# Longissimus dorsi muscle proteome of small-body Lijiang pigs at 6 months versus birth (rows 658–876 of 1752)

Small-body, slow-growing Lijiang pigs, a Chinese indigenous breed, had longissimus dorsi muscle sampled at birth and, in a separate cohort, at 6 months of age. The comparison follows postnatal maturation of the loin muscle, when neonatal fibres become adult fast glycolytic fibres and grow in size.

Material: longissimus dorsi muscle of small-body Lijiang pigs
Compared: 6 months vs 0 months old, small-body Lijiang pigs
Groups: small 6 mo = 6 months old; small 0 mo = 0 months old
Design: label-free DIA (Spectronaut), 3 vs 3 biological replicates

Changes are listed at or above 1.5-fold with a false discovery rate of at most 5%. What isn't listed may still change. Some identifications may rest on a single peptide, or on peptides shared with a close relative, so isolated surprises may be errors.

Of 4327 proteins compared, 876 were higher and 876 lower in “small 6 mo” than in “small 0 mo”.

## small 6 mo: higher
SBDS (SBDS ribosome maturation factor): 2.7x, 3/3 agree; NPEPPS (aminopeptidase puromycin sensitive): 2.7x, 3/3 agree; CCDC43 (coiled-coil domain containing 43): 2.7x, 3/3 agree; CRYZ (crystallin zeta): 2.7x, 3/3 agree; MPI (mannose phosphate isomerase): 2.7x, 3/3 agree; UBXN1 (UBX domain protein 1): 2.7x, 3/3 agree; A2M (alpha-2-macroglobulin): 2.7x, 3/3 agree; CTF1 (cardiotrophin 1): 2.7x, 3/3 agree; JPT1 (Jupiter microtubule associated homolog 1): 2.7x, 3/3 agree; HSPB1 (heat shock protein family B (small) member 1): 2.6x, 3/3 agree; MAPRE3 (microtubule associated protein RP/EB family member 3): 2.6x, 3/3 agree; F10 (coagulation factor X): 2.6x, 3/3 agree; CMYA5 (cardiomyopathy associated 5): 2.6x, 3/3 agree; PITPNA (phosphatidylinositol transfer protein alpha): 2.6x, 3/3 agree; ITGA9 (integrin subunit alpha 9): 2.6x, 3/3 agree.
USP6NL (USP6 N-terminal like): 2.6x, 3/3 agree; TRIM72 (tripartite motif containing 72): 2.6x, 3/3 agree; LMOD3 (leiomodin 3): 2.6x, 3/3 agree; GPD1L (glycerol-3-phosphate dehydrogenase 1 like): 2.6x, 3/3 agree; LSMEM1 (leucine rich single-pass membrane protein 1): 2.6x, 3/3 agree; LRRC14 (leucine rich repeat containing 14): 2.6x, 2/2 agree; FGG (fibrinogen gamma chain): 2.6x, 3/3 agree; NUDT18 (nudix hydrolase 18): 2.6x, 3/3 agree; FCRL6 (Fc receptor like 6): 2.6x, 3/3 agree; TMEM38B (transmembrane protein 38B): 2.6x, 3/3 agree; MGLL (monoglyceride lipase): 2.6x, 3/3 agree; CAB39 (calcium binding protein 39): 2.6x, 3/3 agree; PSPH (phosphoserine phosphatase): 2.6x, 3/3 agree; DUSP3 (dual specificity phosphatase 3): 2.6x, 3/3 agree; OPTN (Optineurin): 2.6x, 3/3 agree.
ACY1 (Aminoacylase-1): 2.6x, 3/3 agree; EIF2S3B (eukaryotic translation initiation factor 2 subunit gamma B): 2.6x, 3/3 agree; CEBPD (CCAAT enhancer binding protein delta): 2.6x, 2/2 agree; FGB (fibrinogen beta chain): 2.6x, 3/3 agree; RPS16 (ribosomal protein S16): 2.6x, 3/3 agree; TAPBP (TAP binding protein): 2.6x, 3/3 agree; RBBP9 (RB binding protein 9, serine hydrolase): 2.6x, 3/3 agree; DHRS7C (dehydrogenase/reductase 7C): 2.6x, 3/3 agree; HSPB8 (heat shock protein family B (small) member 8): 2.6x, 3/3 agree; CHMP2A (charged multivesicular body protein 2A): 2.6x, 3/3 agree; KLHL40 (kelch like family member 40): 2.6x, 3/3 agree; PRDX6 (Peroxiredoxin-6): 2.5x, 3/3 agree; MON1A (MON1 homolog A, secretory trafficking associated): 2.5x, 3/3 agree; FBXO6 (F-box protein 6): 2.5x, 3/3 agree; MAP2K4 (mitogen-activated protein kinase kinase 4): 2.5x, 3/3 agree.
ABCB6 (ATP binding cassette subfamily B member 6 (Langereis blood group)): 2.5x, 3/3 agree; ACSL4 (acyl-CoA synthetase long chain family member 4): 2.5x, 3/3 agree; METTL13 (methyltransferase 13, eEF1A lysine and N-terminal methyltransferase): 2.5x, 3/3 agree; ASAH1 (N-acylsphingosine amidohydrolase 1): 2.5x, 3/3 agree; FGGY (FGGY carbohydrate kinase domain containing): 2.5x, 3/3 agree; CHMP3 (charged multivesicular body protein 3): 2.5x, 3/3 agree; SOD3 (superoxide dismutase 3): 2.5x, 3/3 agree; MYLK2 (myosin light chain kinase 2): 2.5x, 3/3 agree; CRYAB (Alpha-crystallin B chain): 2.5x, 3/3 agree; ENSSSCP00000059022.1: 2.5x, 3/3 agree; GPD2 (glycerol-3-phosphate dehydrogenase 2): 2.5x, 3/3 agree; ABR (ABR activator of RhoGEF and GTPase): 2.5x, 3/3 agree; ENSSSCP00000036255.1 (adipogenesis associated Mth938 domain containing): 2.5x, 3/3 agree; UBE2L6 (ubiquitin conjugating enzyme E2 L6): 2.5x, 2/2 agree; SLC3A2 (solute carrier family 3 member 2): 2.5x, 3/3 agree.
ACP1 (Low molecular weight phosphotyrosine protein phosphatase): 2.5x, 3/3 agree; WDR77 (WD repeat domain 77): 2.5x, 3/3 agree; RRAD (RRAD, Ras related glycolysis inhibitor and calcium channel regulator): 2.5x, 3/3 agree; ENSSSCP00000034747.2: 2.5x, 3/3 agree; FSD2 (fibronectin type III and SPRY domain containing 2): 2.5x, 3/3 agree; JPH1 (junctophilin 1): 2.5x, 3/3 agree; ENSSSCP00000045653.2: 2.4x, 3/3 agree; DNAJB12 (DnaJ heat shock protein family (Hsp40) member B12): 2.4x, 3/3 agree; MAPK8IP3 (mitogen-activated protein kinase 8 interacting protein 3): 2.4x, 2/2 agree; ENSSSCP00000081261.1: 2.4x, 3/3 agree; ENSSSCP00000021371.2 (inhibitor of carbonic anhydrase): 2.4x, 3/3 agree; PGM3 (phosphoglucomutase 3): 2.4x, 3/3 agree; FAM98A (family with sequence similarity 98 member A): 2.4x, 3/3 agree; PPP1R14A (protein phosphatase 1 regulatory inhibitor subunit 14A): 2.4x, 3/3 agree; MTSS2 (MTSS I-BAR domain containing 2): 2.4x, 2/2 agree.
DPP3 (dipeptidyl peptidase 3): 2.4x, 3/3 agree; DNPEP (aspartyl aminopeptidase): 2.4x, 3/3 agree; ENSSSCP00000075567.1 (tropomyosin 3): 2.4x, 3/3 agree; BIN1 (bridging integrator 1): 2.4x, 3/3 agree; KPNA1 (karyopherin subunit alpha 1): 2.4x, 3/3 agree; BST1 (bone marrow stromal cell antigen 1): 2.4x, 2/2 agree; PSME4 (proteasome activator subunit 4): 2.4x, 3/3 agree; PKLR (pyruvate kinase L/R): 2.4x, 3/3 agree; ENSSSCP00000007850.3: 2.4x, 3/3 agree; SYNPO2L (synaptopodin 2 like): 2.4x, 3/3 agree; NT5DC1 (5'-nucleotidase domain containing 1): 2.4x, 3/3 agree; ENSSSCP00000049307.1: 2.4x, 3/3 agree; ALDH1A3 (aldehyde dehydrogenase 1 family member A3): 2.4x, 2/2 agree; ARIH1 (ariadne RBR E3 ubiquitin protein ligase 1): 2.4x, 3/3 agree; ENSSSCP00000031744.1: 2.4x, 3/3 agree.
SNAP29 (synaptosome associated protein 29): 2.4x, 3/3 agree; ALDH2 (Aldehyde dehydrogenase, mitochondrial): 2.4x, 3/3 agree; PLAA (phospholipase A2 activating protein): 2.4x, 3/3 agree; ENSSSCP00000038571.2 (plasminogen): 2.4x, 3/3 agree; PLAT (plasminogen activator, tissue type): 2.3x, 2/2 agree; EPM2A (EPM2A glucan phosphatase, laforin): 2.3x, 3/3 agree; PPCDC (phosphopantothenoylcysteine decarboxylase): 2.3x, 3/3 agree; ENSSSCP00000008354.3: 2.3x, 3/3 agree; CUEDC2 (CUE domain containing 2): 2.3x, 3/3 agree; NAXE (NAD(P)HX epimerase): 2.3x, 3/3 agree; VPS13A (vacuolar protein sorting 13 homolog A): 2.3x, 3/3 agree; ATL2 (atlastin GTPase 2): 2.3x, 3/3 agree; ENSSSCP00000008556.5 (hydroxyacylglutathione hydrolase): 2.3x, 3/3 agree; UBE2V2 (ubiquitin conjugating enzyme E2 V2): 2.3x, 3/3 agree; PSMG1 (proteasome assembly chaperone 1): 2.3x, 3/3 agree.
PPP1CA (protein phosphatase 1 catalytic subunit alpha): 2.3x, 3/3 agree; GPN1 (GPN-loop GTPase 1): 2.3x, 3/3 agree; CYSTM1 (cysteine rich transmembrane module containing 1): 2.3x, 3/3 agree; ALDH1A1 (aldehyde dehydrogenase 1 family member A1): 2.3x, 3/3 agree.

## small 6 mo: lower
ADD3 (adducin 3): 2.2x, 3/3 agree; BCKDHA (branched chain keto acid dehydrogenase E1 subunit alpha): 2.2x, 3/3 agree; DAB2 (DAB adaptor protein 2): 2.2x, 2/2 agree; ESAM (endothelial cell adhesion molecule): 2.2x, 2/2 agree; COX4I1 (cytochrome c oxidase subunit 4I1): 2.2x, 3/3 agree; ABI3BP (ABI family member 3 binding protein): 2.2x, 3/3 agree; VAT1 (vesicle amine transport 1): 2.2x, 3/3 agree; COL6A2 (collagen type VI alpha 2 chain): 2.2x, 3/3 agree.
C1QB (complement C1q B chain): 2.2x, 3/3 agree; NONO (non-POU domain containing octamer binding): 2.2x, 3/3 agree; SEPTIN2 (septin 2): 2.2x, 3/3 agree; VKORC1 (vitamin K epoxide reductase complex subunit 1): 2.2x, 3/3 agree; EFEMP1 (EGF containing fibulin extracellular matrix protein 1): 2.2x, 3/3 agree; MRPS23 (mitochondrial ribosomal protein S23): 2.2x, 3/3 agree; DAP3 (death associated protein 3): 2.2x, 2/2 agree; CLYBL (citramalyl-CoA lyase): 2.2x, 3/3 agree.
ENSSSCP00000068542.1: 2.2x, 3/3 agree; PSPC1 (paraspeckle component 1): 2.2x, 3/3 agree; MRPS25 (mitochondrial ribosomal protein S25): 2.2x, 3/3 agree; HNRNPK (heteroous nuclear ribonucleoprotein K): 2.2x, 3/3 agree; DIS3 (DIS3 homolog, exosome endoribonuclease and 3'-5' exoribonuclease): 2.2x, 3/3 agree; UGDH (UDP-glucose 6-dehydrogenase): 2.2x, 3/3 agree; EPB41L2 (erythrocyte membrane protein band 4.1 like 2): 2.2x, 3/3 agree; COQ8A (coenzyme Q8A): 2.2x, 3/3 agree.
GLIPR2 (GLI pathosis related 2): 2.2x, 3/3 agree; ENSSSCP00000013652.3: 2.2x, 3/3 agree; ESRRA (estrogen related receptor alpha): 2.2x, 2/2 agree; MCEE (methylmalonyl-CoA epimerase): 2.2x, 3/3 agree; AKAP12 (A-kinase anchoring protein 12): 2.2x, 3/3 agree; SRSF3 (serine and arginine rich splicing factor 3): 2.2x, 3/3 agree; MSRA (methionine sulfoxide reductase A): 2.2x, 3/3 agree; SH3BGRL3 (SH3 domain binding glutamate rich protein like 3): 2.2x, 3/3 agree.
CARD19 (caspase recruitment domain family member 19): 2.2x, 3/3 agree; ENSSSCP00000028107.3: 2.2x, 3/3 agree; ENSSSCP00000041317.1 (small nuclear ribonucleoprotein polypeptide B2): 2.2x, 3/3 agree; SRSF7 (serine and arginine rich splicing factor 7): 2.2x, 3/3 agree; ENSSSCP00000008486.4: 2.2x, 3/3 agree; H2AC20 (H2A clustered histone 20): 2.2x, 3/3 agree; MRPS9 (mitochondrial ribosomal protein S9): 2.2x, 2/2 agree; ENSSSCP00000057274.1: 2.2x, 3/3 agree.
CKB (creatine kinase B): 2.2x, 3/3 agree; RBM20 (RNA binding motif protein 20): 2.1x, 3/3 agree; NDUFAF7 (NADH:ubiquinone oxidoreductase complex assembly factor 7): 2.1x, 3/3 agree; AARS2 (alanyl-tRNA synthetase 2, mitochondrial): 2.1x, 2/2 agree; MRPS28 (mitochondrial ribosomal protein S28): 2.1x, 3/3 agree; ME3 (malic enzyme 3): 2.1x, 3/3 agree; ILF3 (interleukin enhancer binding factor 3): 2.1x, 3/3 agree; PPP1R3B (protein phosphatase 1 regulatory subunit 3B): 2.1x, 3/3 agree.
FKBP11 (FKBP prolyl isomerase 11): 2.1x, 3/3 agree; FETUB (fetuin B): 2.1x, 3/3 agree; RCN1 (reticulocalbin 1): 2.1x, 3/3 agree; APBB2 (amyloid beta protein binding family B member 2): 2.1x, 3/3 agree; NEFL (neurofilament light chain): 2.1x, 3/3 agree; NDUFB11 (NADH:ubiquinone oxidoreductase subunit B11): 2.1x, 3/3 agree; TSC22D3 (TSC22 domain family member 3): 2.1x, 3/3 agree; PTBP1 (polypyrimidine tract binding protein 1): 2.1x, 3/3 agree.
QKI (QKI, KH domain containing RNA binding): 2.1x, 3/3 agree; FAHD1 (fumarylacetoacetate hydrolase domain containing 1): 2.1x, 3/3 agree; ITPA (inosine triphosphatase): 2.1x, 3/3 agree; SUB1 (SUB1 regulator of transcription): 2.1x, 3/3 agree; SRSF2 (Serine/arginine-rich splicing factor 2): 2.1x, 3/3 agree; CPT2 (carnitine palmitoyltransferase 2): 2.1x, 3/3 agree; DHRS4 (Dehydrogenase/reductase SDR family member 4): 2.1x, 3/3 agree; LXN (latexin): 2.1x, 3/3 agree.
ITGA1 (integrin subunit alpha 1): 2.1x, 3/3 agree; API5 (apoptosis inhibitor 5): 2.1x, 3/3 agree; CPSF6 (cleavage and polyadenylation specific factor 6): 2.1x, 3/3 agree; TMOD2 (tropomodulin 2): 2.1x, 3/3 agree; RANBP1 (RAN binding protein 1): 2.1x, 3/3 agree; CPSF4 (cleavage and polyadenylation specific factor 4): 2.1x, 3/3 agree; ARL3 (ADP-ribosylation factor-like protein 3): 2.1x, 3/3 agree; TXNIP (Thioredoxin-interacting protein): 2.1x, 3/3 agree.
NAGLU (N-acetyl-alpha-glucosaminidase): 2.1x, 3/3 agree; RACGAP1 (Rac GTPase activating protein 1): 2.1x, 3/3 agree; MICU2 (mitochondrial calcium uptake 2): 2.1x, 3/3 agree; SF3A3 (splicing factor 3a subunit 3): 2.1x, 3/3 agree; DYRK1A (dual specificity tyrosine phosphorylation regulated kinase 1A): 2.1x, 3/3 agree; MT-ND3 (NADH-ubiquinone oxidoreductase chain 3): 2.1x, 3/3 agree; KANK2 (KN motif and ankyrin repeat domains 2): 2.1x, 3/3 agree; MTHFD1 (methylenetetrahydrofolate dehydrogenase, cyclohydrolase and formyltetrahydrofolate synthetase 1): 2.1x, 3/3 agree.
MRPL19 (mitochondrial ribosomal protein L19): 2.1x, 3/3 agree; RRBP1 (ribosome binding protein 1): 2.1x, 3/3 agree; ENSSSCP00000058333.1: 2.1x, 3/3 agree; ACADL (Long-chain specific acyl-CoA dehydrogenase, mitochondrial): 2.1x, 3/3 agree; MRPL43 (mitochondrial ribosomal protein L43): 2.1x, 3/3 agree; CYTB (mitochondrially encoded cytochrome b): 2.1x, 3/3 agree; ACTL6A (actin like 6A): 2.1x, 3/3 agree; PDGFRB (platelet derived growth factor receptor beta): 2.1x, 2/2 agree.
FARP1 (FERM, ARH/RhoGEF and pleckstrin domain protein 1): 2.1x, 2/2 agree; GFM1 (G elongation factor mitochondrial 1): 2.1x, 3/3 agree; H3-3A (Histone H3.3): 2.1x, 3/3 agree; PGM2 (phosphoglucomutase 2): 2x, 3/3 agree; ENSSSCP00000038191.1 (ral transcription factor IIIC subunit 5): 2x, 2/2 agree; S100A6 (S100 calcium binding protein A6): 2x, 3/3 agree; TGFB1I1 (transforming growth factor beta 1 induced transcript 1): 2x, 2/2 agree; CIAO2B (cytosolic iron-sulfur assembly component 2B): 2x, 2/2 agree.
ENSSSCP00000053629.2: 2x, 3/3 agree; ACTG1 (actin gamma 1): 2x, 3/3 agree; ENSSSCP00000078091.1: 2x, 3/3 agree; MECR (mitochondrial trans-2-enoyl-CoA reductase): 2x, 3/3 agree; SF3B3 (splicing factor 3b subunit 3): 2x, 3/3 agree; LMNB2 (lamin B2): 2x, 3/3 agree; TMSB10 (Thymosin beta-10): 2x, 3/3 agree; CMTR1 (cap methyltransferase 1): 2x, 2/2 agree.
TBCEL (tubulin folding cofactor E like): 2x, 2/2 agree; PUS1 (pseudouridine synthase 1): 2x, 2/2 agree; SEC61G (SEC61 translocon subunit gamma): 2x, 3/3 agree; HNRNPU (heterogeneous nuclear ribonucleoprotein U): 2x, 3/3 agree; MRPL15 (mitochondrial ribosomal protein L15): 2x, 3/3 agree; JUP (junction plakoglobin): 2x, 3/3 agree.